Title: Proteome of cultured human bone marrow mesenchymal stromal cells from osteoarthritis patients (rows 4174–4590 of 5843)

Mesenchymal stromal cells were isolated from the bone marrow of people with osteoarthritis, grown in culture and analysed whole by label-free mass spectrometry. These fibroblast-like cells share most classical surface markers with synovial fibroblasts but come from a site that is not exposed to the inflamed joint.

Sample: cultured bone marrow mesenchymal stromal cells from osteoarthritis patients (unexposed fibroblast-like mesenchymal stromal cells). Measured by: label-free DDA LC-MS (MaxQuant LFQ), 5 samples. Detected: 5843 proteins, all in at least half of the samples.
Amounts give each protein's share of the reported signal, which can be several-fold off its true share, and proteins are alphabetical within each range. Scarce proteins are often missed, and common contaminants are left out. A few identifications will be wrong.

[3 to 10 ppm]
- AACS
- AAGAB
- AAMP
- ABCA6
- ABI3BP
- ABLIM1
- ACAD8
- ACBD6
- ACYP1
- ADAMTS2
- ADISSP
- ADPRH
- AGAP3
- AHCYL2
- AKAP11
- AKAP8
- AKT3
- ALDH3B1
- ALDH5A1
- ALG12
- ALG8
- ALKBH5
- AMDHD2
- AMFR
- AMOTL2
- AMPH
- ANKRD17
- AOX1
- APOO
- ARAP3
- ARFRP1
- ARHGAP23
- ARID1A
- ARL6IP4
- ARL6IP6
- ATF7
- ATP6V0A2
- ATP9A
- ATXN7L3B
- BBS1
- BBS7
- BCKDK
- BCL10
- BICD1
- BORCS7
- BRD4
- BRI3BP
- BRMS1L
- BTAF1
- BTN2A1
- BUD31
- C1orf50
- C1QTNF5
- C3
- C6orf120
- CAMK1D
- CAMKK2
- CAMLG
- CAPN5
- CAPN7
- CCDC12
- CD14
- CD2BP2
- CD68
- CDC34
- CDC42EP2
- CDK9
- CDR2
- CEP164
- CHAMP1
- CHCHD1
- CHST3
- CLCN3
- CLCN7
- CLDN11
- CLTCL1
- COQ9
- CPNE2
- CPSF3
- CPSF4
- CRLF3
- CRTC1
- CRYBG1
- CRYL1
- CSNK1D
- CSTF1
- CTDP1
- CTNNAL1
- CUL7
- CYP27A1
- DAPK2
- DCAKD
- DCP1B
- DCTPP1
- DCUN1D5
- DDX19B
- DEGS1
- DENND4C
- DENND5A
- DHRSX
- DIDO1
- DIMT1
- DIP2A
- DIS3L2
- DMXL1
- DNAJA4
- DNAJB6
- DNASE1L1
- DNTTIP2
- DOCK11
- DOCK6
- DPF2
- DPP4
- DPYD
- DTNBP1
- DYM
- EHHADH
- EHMT2
- EIF4EBP2
- EMC6
- ENPP4
- EPM2AIP1
- ERCC1
- ERI1
- EXOSC1
- EXOSC4
- EXOSC9
- EXT2
- FAM8A1
- FBXL8
- FBXO30
- FBXW9
- FCGRT
- FGFR1OP2
- FIG4
- FMNL2
- FOXRED1
- FRMPD2
- FTSJ1
- FUNDC2
- FYTTD1
- FZD7
- GABPA
- GALNT5
- GAN
- GCC1
- GDE1
- GDPGP1
- GGACT
- GLE1
- GNAI1
- GNG10
- GNPAT
- GOLM1
- GPAA1
- GPALPP1
- GPC1
- GPR107
- GTF2F2
- GTF2H2C/GTF2H2
- GTF2H4
- GUF1
- GULP1
- HMMR
- HPS5
- HS2ST1
- HTATSF1
- ICAM1
- IDI1
- IFT140
- IFT74
- IPO13
- IRS1
- ISYNA1
- ITFG1
- ITGA2
- ITSN2
- JAM2
- JUND
- KATNAL1
- KDM1A
- KLHL42
- KNL1
- KRI1
- LDLRAP1
- LGALSL
- LIG1
- LPAR1
- LTBP3
- LYRM7
- MAIP1
- MALT1
- MANBA
- MAP7D3
- MARCKSL1
- MBD3
- MCRS1
- MDFIC
- MEA1
- MEGF6
- METTL13
- METTL14
- METTL3
- MGA
- MGAT2
- Mgu
- MKI67
- MKKS
- MLKL
- MLST8
- MOCS2
- MORC3
- MOXD1
- MRPL18
- MRPL20
- MRPL33
- MRPL42
- MRPL48
- MRPS24
- MRPS26
- MRTFA
- MSH3
- MSRA
- MSRB2
- MT-ND2
- MT-ND5
- MT1E
- MTCL1
- NAA20
- NAA30
- NAF1
- NAT14
- NCBP3
- NCKIPSD
- NCOA5
- NDC1
- NDFIP1
- NDUFAF5
- NECAP1
- NEDD1
- NELFCD
- NFKB2
- NFKBIB
- NGLY1
- NISCH
- NKRF
- NMRAL1
- NOB1
- NOL6
- NR2C2AP
- NSA2
- NSMAF
- NT5C3A
- NT5DC3
- NTAN1
- ORMDL2
- OSTM1
- PACS2
- PAK1
- PAK4
- PAM
- PAPOLA
- PARG
- PBLD
- PCNT
- PDGFRA
- PDRG1
- PDZD8
- PHF6
- PHKA1
- PHKB
- PHKG2
- PIGG
- PIK3C2A
- PIK3CA
- PIP4P1
- PIP5K1A
- PKP4
- PLEKHM2
- PLXNA3
- PLXNB1
- PMM1
- PNO1
- POLR1A
- POLR1B
- POMGNT1
- POMK
- PPP1R10
- PPP3CC
- PPP4R2
- PPWD1
- PRMT9
- PRPF38A
- PSD3
- PSMB10
- PSMG3
- PWP2
- QRICH1
- QRSL1
- RABGAP1L
- RABIF
- RASAL2
- RBM15B
- RBM7
- RBSN
- RFC4
- RFLNA
- RFT1
- RGPD3
- RIGI
- RNASEH2C
- RNASEL
- RNF11
- RNF13
- RNF31
- ROMO1
- RPP30
- RPP38
- RPRD2
- RRP9
- RSRC2
- SAMD4A
- SCAI
- SCO2
- SEC14L2
- SERAC1
- SERPINB7
- SESN2
- SIK3
- SIN3A
- SIPA1
- SLC17A5
- SLC36A1
- SLC39A11
- SLC41A3
- SLC66A3
- SLIT2
- SMARCA1
- SMARCD2
- SMCHD1
- SMYD3
- SNX15
- SOAT1
- SOS1
- SPNS1
- STAG1
- STAU2
- STBD1
- STC2
- STEAP4
- STK26
- STRADA
- SVIL
- SYNJ1
- SYNRG
- TANK
- TARS2
- TBCK
- TCEAL1
- TFIP11
- THEM6
- THG1L
- THNSL1
- THOC6
- TMEM41B
- TMEM47
- TMEM65
- TMLHE
- TNFRSF12A
- TNRC6B
- TP53BP2
- TPPP3
- TPRKB
- TRAFD1
- TRAPPC1
- TRAPPC5
- TRAPPC8
- TRIM2
- TRIM26
- TRMT1
- TRMT5
- TSC22D4
- TSEN15
- TSPYL5
- TSSC4
- TTC38
- TTC39C
- TTC4
- TUBB
- TUBGCP4
- TUSC3
- UBE2D1/UBE2D4
- UBL7
- UBP1
- UBQLN4
- UQCR10
- UTP18
- VAMP2
- VPS13D
- VPS37A
- VPS41
- VRK2
- VWA5A
- WASHC2A
- WDR47
- WDR5
- WIPF2
- WLS
- WWTR1
- XAB2
- XPO4
- ZC3H18
- ZER1
- ZNF512B
- ZNF622
- ZNG1A/ZNG1B/ZNG1C/…
- ZZEF1